== SAUSA300_1099 (Uncharacterized protein), Staphylococcus aureus ==

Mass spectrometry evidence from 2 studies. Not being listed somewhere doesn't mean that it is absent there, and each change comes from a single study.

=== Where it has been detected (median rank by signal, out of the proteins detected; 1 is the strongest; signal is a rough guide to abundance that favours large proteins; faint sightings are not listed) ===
- cultured cells — #850 of 1300 (1 study)

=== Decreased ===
- 6 h vs 3 h of growth, in cells of Staphylococcus aureus USA300 LAC grown in TSB: 1.8× (n=4)
- 16 h vs 3 h of growth, in cells of Staphylococcus aureus USA300 LAC grown in TSB: 3.3× (n=4)
- growth in milk vs growth on BHI, in Staphylococcus aureus JE2 (MRSA) cultures grown on agar: quantified only in BHI (n=5)